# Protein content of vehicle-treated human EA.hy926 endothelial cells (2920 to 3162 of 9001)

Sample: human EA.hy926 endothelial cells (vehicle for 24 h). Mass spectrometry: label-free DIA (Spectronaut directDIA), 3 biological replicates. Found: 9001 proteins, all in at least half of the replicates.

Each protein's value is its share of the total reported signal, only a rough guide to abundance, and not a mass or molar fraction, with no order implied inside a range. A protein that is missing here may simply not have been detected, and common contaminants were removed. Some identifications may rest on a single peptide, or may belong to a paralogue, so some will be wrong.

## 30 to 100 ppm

| gene | accession | protein name |
| --- | --- | --- |
| A8K0B6 | A8K0B6 | Acid ceramidase |
| A8K4R1 | A8K4R1 | Protein GOLM2 |
| ABRACL | Q9P1F3 | Costars family protein ABRACL |
| ACAP2 | Q15057 | Arf-GAP with coiled-coil, ANK repeat and PH domain-containing protein 2 |
| ACSL1 | P33121 | Long-chain-fatty-acid--CoA ligase 1 |
| ADI1 | Q9BV57 | Acireductone dioxygenase |
| ADK | P55263 | Adenosine kinase |
| AKR1D1 | P51857 | Aldo-keto reductase family 1 member D1 |
| ALDH16A1 | Q8IZ83 | Aldehyde dehydrogenase family 16 member A1 |
| ANAPC1 | Q9H1A4 | Anaphase-promoting complex subunit 1 |
| ANTXR2 | J3KPY9 | ANTXR2 protein |
| ARGLU1 | Q9NWB6 | Arginine and glutamate-rich protein 1 |
| ARMT1 | Q9H993 | Damage-control phosphatase ARMT1 |
| ARRDC1 | Q8N5I2 | Arrestin domain-containing protein 1 |
| ASPSCR1 | Q9BZE9 | Tether containing UBX domain for GLUT4 |
| ATG5 | Q9H1Y0 | Autophagy protein 5 |
| ATXN2 | A0A2R8Y5A6 | Ataxin 2 |
| B3KTW4 | B3KTW4 | cDNA FLJ38868 fis, clone MESAN2013211, highly similar to Protein FAM98A |
| B4DY32 | B4DY32 | Asparagine synthetase [glutamine-hydrolyzing] |
| BAD | Q92934 | Bcl2-associated agonist of cell death |
| BAIAP2 | Q9UQB8 | BAR/IMD domain-containing adapter protein 2 |
| BCR/ABL | A9UEZ6 | non-specific protein-tyrosine kinase |
| BET1L | Q9NYM9 | BET1-like protein |
| BOD1L1 | Q8NFC6 | Biorientation of chromosomes in cell division protein 1-like 1 |
| C12orf57 | Q99622 | Protein C10 |
| C17orf75 | Q9HAS0 | Protein Njmu-R1 |
| CCN1 | O00622 | CCN family member 1 |
| CCZ1B/CCZ1 | P86790 | Vacuolar fusion protein CCZ1 homolog B |
| CD9 | P21926 | CD9 antigen |
| CDC34 | P49427 | Ubiquitin-conjugating enzyme E2 R1 |
| CDK2AP1 | O14519 | Cyclin-dependent kinase 2-associated protein 1 |
| CDK4 | P11802 | Cyclin-dependent kinase 4 |
| CELF1 | Q92879 | CUGBP Elav-like family member 1 |
| CNOT10 | Q9H9A5 | CCR4-NOT transcription complex subunit 10 |
| CNOT3 | O75175 | CCR4-NOT transcription complex subunit 3 |
| CNOT7 | Q9UIV1 | CCR4-NOT transcription complex subunit 7 |
| COG5 | Q9UP83 | Conserved oligomeric Golgi complex subunit 5 |
| COMMD10 | Q9Y6G5 | COMM domain-containing protein 10 |
| COMMD3-BMI1 | R4GMX3 | Polycomb complex protein BMI-1 |
| COQ9 | O75208 | Ubiquinone biosynthesis protein COQ9, mitochondrial |
| COX6A1 | P12074 | Cytochrome c oxidase subunit 6A1, mitochondrial |
| CRYBG3 | Q68DQ2 | Very large A-kinase anchor protein |
| CTCF | P49711 | Transcriptional repressor CTCF |
| CTTNBP2NL | Q9P2B4 | CTTNBP2 N-terminal-like protein |
| CTU2 | Q2VPK5 | Cytoplasmic tRNA 2-thiolation protein 2 |
| CYB5A | P00167 | Cytochrome b5 |
| DAAM1 | Q9Y4D1 | Disheveled-associated activator of morphogenesis 1 |
| DCUN1D5 | Q9BTE7 | DCN1-like protein 5 |
| DDX49 | Q9Y6V7 | Probable ATP-dependent RNA helicase DDX49 |
| DFFA | O00273 | DNA fragmentation factor subunit alpha |
| DGKA | P23743 | Diacylglycerol kinase alpha |
| DHPS | P49366 | Deoxyhypusine synthase |
| DICER1 | Q9UPY3 | Endoribonuclease Dicer |
| DIS3L2 | Q8IYB7 | DIS3-like exonuclease 2 |
| DNAJC3 | Q13217 | DnaJ homolog subfamily C member 3 |
| DOCK10 | Q96BY6 | Dedicator of cytokinesis protein 10 |
| DPY30 | Q9C005 | Protein dpy-30 homolog |
| EARS2 | Q5JPH6 | Nondiscriminating glutamyl-tRNA synthetase EARS2, mitochondrial |
| ECH1 | Q13011 | Delta(3,5)-Delta(2,4)-dienoyl-CoA isomerase, mitochondrial |
| EED | O75530 | Polycomb protein EED |
| EGFR | P00533 | Epidermal growth factor receptor |
| EIF2B2 | P49770 | Translation initiation factor eIF2B subunit beta |
| ELMO2 | Q96JJ3 | Engulfment and cell motility protein 2 |
| ELP1 | O95163 | Elongator complex protein 1 |
| EMC4 | Q5J8M3 | ER membrane protein complex subunit 4 |
| EML3 | Q32P44 | Echinoderm microtubule-associated protein-like 3 |
| EPB41L1 | Q9H4G0 | Band 4.1-like protein 1 |
| EXOSC1 | Q9Y3B2 | Exosome complex component CSL4 |
| FAF2 | Q96CS3 | FAS-associated factor 2 |
| FAHD2A | Q96GK7 | Oxaloacetate tautomerase FAHD2A, mitochondrial |
| FAM114A2 | Q9NRY5 | Protein FAM114A2 |
| FANCI | Q9NVI1 | Fanconi anemia group I protein |
| FLYWCH1 | Q4VC44 | FLYWCH-type zinc finger-containing protein 1 |
| FNBP4 | Q8N3X1 | Formin-binding protein 4 |
| FOXK2 | Q01167 | Forkhead box protein K2 |
| G3BP | Q6FI03 | G3BP protein |
| GATD1 | Q8NB37 | Glutamine amidotransferase-like class 1 domain-containing protein 1 |
| GCA | P28676 | Grancalcin |
| GEMIN4 | Q8WUM5 | Gem (Nuclear organelle) associated protein 4 |
| GGCT | O75223 | Gamma-glutamylcyclotransferase |
| GHDC | Q8N2G8 | GH3 domain-containing protein |
| GOLGA3 | Q08378 | Golgin subfamily A member 3 |
| GOLM1 | Q8NBJ4 | Golgi membrane protein 1 |
| GRHPR | Q9UBQ7 | Glyoxylate reductase/hydroxypyruvate reductase |
| GSDMD | P57764 | Gasdermin-D |
| GTF2A2 | P52657 | Transcription initiation factor IIA subunit 2 |
| HABP4 | Q5JVS0 | Intracellular hyaluronan-binding protein 4 |
| HMGN5 | P82970 | High mobility group nucleosome-binding domain-containing protein 5 |
| HOMER1 | Q5U5K4 | Homer homolog 1 (Drosophila) |
| HS2ST1 | Q7LGA3 | Heparan sulfate 2-O-sulfotransferase 1 |
| IMUP | Q9GZP8 | Immortalization up-regulated protein |
| INTS14 | Q96SY0 | Integrator complex subunit 14 |
| ITCH | Q96J02 | E3 ubiquitin-protein ligase Itchy homolog |
| ITGB3 | P05106 | Integrin beta-3 |
| KAT7 | A0AA34QVH8 | histone acetyltransferase |
| KCT2 | Q8NC54 | Keratinocyte-associated transmembrane protein 2 |
| KDM5C | P41229 | Lysine-specific demethylase 5C |
| KIAA0415 | A4D1Z4 | KIAA0415 gene product |
| KNTC1 | P50748 | Kinetochore-associated protein 1 |
| KRR1 | Q13601 | KRR1 small subunit processome component homolog |
| KYNU | Q16719 | Kynureninase |
| LIG1 | P18858 | DNA ligase 1 |
| LIPA | P38571 | Lysosomal acid lipase/cholesteryl ester hydrolase |
| LPCAT3 | Q6P1A2 | Lysophospholipid acyltransferase 5 |
| LZIC | Q8WZA0 | Protein LZIC |
| MACROD1 | Q9BQ69 | ADP-ribose glycohydrolase MACROD1 |
| MAP2K3 | P46734 | Dual specificity mitogen-activated protein kinase kinase 3 |
| MAP2K6 | P52564 | Dual specificity mitogen-activated protein kinase kinase 6 |
| MAPK3 | P27361 | Mitogen-activated protein kinase 3 |
| MARK2 | E7ETY4 | non-specific serine/threonine protein kinase |
| MAX | P61244 | Protein max |
| MCMBP | Q9BTE3 | Mini-chromosome maintenance complex-binding protein |
| MED14 | O60244 | Mediator of RNA polymerase II transcription subunit 14 |
| METTL1 | Q9UBP6 | tRNA (guanine-N(7)-)-methyltransferase |
| MFSD5 | Q6N075 | Molybdate-anion transporter |
| MIA3 | Q5JRA6 | Transport and Golgi organization protein 1 homolog |
| MIDEAS | A0A1C7CYX1 | Mitotic deacetylase associated SANT domain protein |
| MIPEP | Q99797 | Mitochondrial intermediate peptidase |
| MPRIP | A0A494BZV2 | Myosin phosphatase Rho interacting protein |
| MPZL1 | Q9UEL6 | Myelin protein zero like 1 |
| MRPL3 | P09001 | Large ribosomal subunit protein uL3m |
| MRPL35 | Q9NZE8 | Large ribosomal subunit protein bL35m |
| MRPS34 | P82930 | Small ribosomal subunit protein mS34 |
| MRRF | Q96E11 | Ribosome-recycling factor, mitochondrial |
| MTHFS | P49914 | 5-formyltetrahydrofolate cyclo-ligase |
| MTX1 | Q13505 | Metaxin-1 |
| NAA35 | Q5VZE5 | N-alpha-acetyltransferase 35, NatC auxiliary subunit |
| NDRG3 | Q9UGV2 | Protein NDRG3 |
| NDUFB3 | O43676 | NADH dehydrogenase [ubiquinone] 1 beta subcomplex subunit 3 |
| NDUFS8 | O00217 | NADH dehydrogenase [ubiquinone] iron-sulfur protein 8, mitochondrial |
| NEDD4L | Q96PU5 | E3 ubiquitin-protein ligase NEDD4-like |
| NFRKB | Q6P4R8 | Nuclear factor related to kappa-B-binding protein |
| NKAP | Q8N5F7 | NF-kappa-B-activating protein |
| NPEPL1 | Q8NDH3 | Probable aminopeptidase NPEPL1 |
| NRM | Q8IXM6 | Nurim |
| NUCB1 | Q02818 | Nucleobindin-1 |
| NUDT3 | O95989 | Diphosphoinositol polyphosphate phosphohydrolase 1 |
| NUDT9 | Q9BW91 | ADP-ribose pyrophosphatase, mitochondrial |
| ORC4 | O43929 | Origin recognition complex subunit 4 |
| OXA1L | Q15070 | Mitochondrial inner membrane protein OXA1L |
| PACS1 | Q6VY07 | Phosphofurin acidic cluster sorting protein 1 |
| PCBD2 | Q9H0N5 | Pterin-4-alpha-carbinolamine dehydratase 2 |
| PCNT | O95613 | Pericentrin |
| PDE12 | Q6L8Q7 | 2',5'-phosphodiesterase 12 |
| PDHX | O00330 | Pyruvate dehydrogenase protein X component, mitochondrial |
| PFKFB3 | Q16875 | 6-phosphofructo-2-kinase/fructose-2,6-bisphosphatase 3 |
| PHF2 | O75151 | Lysine-specific demethylase PHF2 |
| PHIP | Q8WWQ0 | PH-interacting protein |
| PIGK | Q92643 | GPI-anchor transamidase |
| PLAA | Q9Y263 | Phospholipase A-2-activating protein |
| PNKP | Q96T60 | Bifunctional polynucleotide phosphatase/kinase |
| POLA2 | Q14181 | DNA polymerase alpha subunit B |
| POLR1G | O15446 | DNA-directed RNA polymerase I subunit RPA34 |
| POLR3A | O14802 | DNA-directed RNA polymerase III subunit RPC1 |
| POLR3C | Q9BUI4 | DNA-directed RNA polymerase III subunit RPC3 |
| PPP6R1 | Q9UPN7 | Serine/threonine-protein phosphatase 6 regulatory subunit 1 |
| PRKAR2B | P31323 | cAMP-dependent protein kinase type II-beta regulatory subunit |
| PRRC2B | Q5JSZ5 | Protein PRRC2B |
| PSMG2 | Q969U7 | Proteasome assembly chaperone 2 |
| PXN | A0A1B0GTU4 | Paxillin |
| PYGL | P06737 | Glycogen phosphorylase, liver form |
| PYM1 | Q9BRP8 | Partner of Y14 and mago |
| Q5U0L9 | Q5U0L9 | Homer homolog 3 (Drosophila) |
| Q86T04 | Q86T04 | Full-length cDNA clone CS0DJ014YO21 of T cells (Jurkat cell line) of Homo sapiens (human) |
| RAB11FIP5 | A0A1B0GTL5 | RAB11 family interacting protein 5 |
| RABL6 | Q3YEC7 | Rab-like protein 6 |
| RALGAPB | Q86X10 | Ral GTPase-activating protein subunit beta |
| RBM33 | Q96EV2 | RNA-binding protein 33 |
| RBM5 | P52756 | RNA-binding protein 5 |
| REEP4 | Q9H6H4 | Receptor expression-enhancing protein 4 |
| RETREG3 | Q86VR2 | Reticulophagy regulator 3 |
| RFX1 | P22670 | MHC class II regulatory factor RFX1 |
| RHOG | P84095 | Rho-related GTP-binding protein RhoG |
| RPA2 | P15927 | Replication protein A 32 kDa subunit |
| RPAP3 | Q9H6T3 | RNA polymerase II-associated protein 3 |
| RPIA | P49247 | Ribose-5-phosphate isomerase |
| RPP30 | P78346 | Ribonuclease P protein subunit p30 |
| RPRD2 | Q5VT52 | Regulation of nuclear pre-mRNA domain-containing protein 2 |
| RPS29 | P62273 | Small ribosomal subunit protein uS14 |
| RPS5 | P46782 | Small ribosomal subunit protein uS7 |
| RWDD1 | Q9H446 | RWD domain-containing protein 1 |
| SDF4 | Q9BRK5 | 45 kDa calcium-binding protein |
| SEPTIN8 | Q92599 | Septin-8 |
| SGPL1 | O95470 | Sphingosine-1-phosphate lyase 1 |
| SHMT1 | P34896 | Serine hydroxymethyltransferase, cytosolic |
| SLAIN2 | Q9P270 | SLAIN motif-containing protein 2 |
| SLC12A4 | Q9UP95 | Solute carrier family 12 member 4 |
| SLC35B3 | Q9H1N7 | Adenosine 3'-phospho 5'-phosphosulfate transporter 2 |
| SLC37A3 | Q8NCC5 | Sugar phosphate exchanger 3 |
| SLFN5 | Q08AF3 | Schlafen family member 5 |
| SMAP1 | Q8IYB5 | Stromal membrane-associated protein 1 |
| SMC6 | Q96SB8 | Structural maintenance of chromosomes protein 6 |
| SMTN | P53814 | Smoothelin |
| SPECC1 | Q5M775 | Cytospin-B |
| SPECC1L | Q69YQ0 | Cytospin-A |
| SRSF4 | Q08170 | Serine/arginine-rich splicing factor 4 |
| STAG2 | Q8N3U4 | Cohesin subunit SA-2 |
| STEEP1 | Q9H5V9 | STING ER exit protein |
| STK10 | O94804 | Serine/threonine-protein kinase 10 |
| STK26 | Q9P289 | Serine/threonine-protein kinase 26 |
| SUCLA2 | Q9P2R7 | Succinate--CoA ligase [ADP-forming] subunit beta, mitochondrial |
| SYF2 | O95926 | Pre-mRNA-splicing factor SYF2 |
| TACC3 | Q9Y6A5 | Transforming acidic coiled-coil-containing protein 3 |
| TATDN1 | Q6P1N9 | Deoxyribonuclease TATDN1 |
| TBC1D13 | Q9NVG8 | TBC1 domain family member 13 |
| TBC1D23 | Q9NUY8 | TBC1 domain family member 23 |
| TMEM30A | Q9NV96 | Cell cycle control protein 50A |
| TNPO3 | Q9Y5L0 | Transportin-3 |
| TOGARAM2 | Q6ZUX3 | TOG array regulator of axonemal microtubules protein 2 |
| TOMM22 | Q9NS69 | Mitochondrial import receptor subunit TOM22 homolog |
| TOX4 | O94842 | TOX high mobility group box family member 4 |
| TP53RK | Q96S44 | EKC/KEOPS complex subunit TP53RK |
| TRIML2 | Q8N7C3 | Probable E3 ubiquitin-protein ligase TRIML2 |
| TRIP11 | Q15643 | Thyroid receptor-interacting protein 11 |
| TRMT6 | Q9UJA5 | tRNA (adenine(58)-N(1))-methyltransferase non-catalytic subunit TRM6 |
| TRRAP | Q9Y4A5 | Transformation/transcription domain-associated protein |
| TSEN34 | Q9BSV6 | tRNA-splicing endonuclease subunit Sen34 |
| TTI2 | Q6NXR4 | TELO2-interacting protein 2 |
| TXNDC15 | Q96J42 | Thioredoxin domain-containing protein 15 |
| TXNDC17 | Q9BRA2 | Thioredoxin domain-containing protein 17 |
| UBE2C | O00762 | Ubiquitin-conjugating enzyme E2 C |
| UBE2Z | Q9H832 | Ubiquitin-conjugating enzyme E2 Z |
| UBE3C | Q15386 | Ubiquitin-protein ligase E3C |
| UBE4A | Q14139 | Ubiquitin conjugation factor E4 A |
| UBE4B | O95155 | Ubiquitin conjugation factor E4 B |
| UBLCP1 | Q8WVY7 | Ubiquitin-like domain-containing CTD phosphatase 1 |
| UCHL3 | P15374 | Ubiquitin carboxyl-terminal hydrolase isozyme L3 |
| UFM1 | P61960 | Ubiquitin-fold modifier 1 |
| UPF2 | Q9HAU5 | Regulator of nonsense transcripts 2 |
| UROD | P06132 | Uroporphyrinogen decarboxylase |
| USP8 | P40818 | Ubiquitin carboxyl-terminal hydrolase 8 |
| WDR43 | Q15061 | WD repeat-containing protein 43 |
| WDR6 | Q9NNW5 | tRNA (34-2'-O)-methyltransferase regulator WDR6 |
| XXYLT1 | Q8NBI6 | Xyloside xylosyltransferase 1 |
| YAP1 | P46937 | Transcriptional coactivator YAP1 |
| YJU2 | Q9BW85 | Splicing factor YJU2 |
| YTHDC2 | Q9H6S0 | 3'-5' RNA helicase YTHDC2 |
| ZDHHC20 | Q5W0Z9 | Palmitoyltransferase ZDHHC20 |
| ZGPAT | Q8N5A5 | Zinc finger CCCH-type with G patch domain-containing protein |
| ZMYM4 | Q5VZL5 | Zinc finger MYM-type protein 4 |
| ZNF598 | Q86UK7 | E3 ubiquitin-protein ligase ZNF598 |
| ZNF706 | Q9Y5V0 | Zinc finger protein 706 |
| ZNFX1 | Q9P2E3 | NFX1-type zinc finger-containing protein 1 |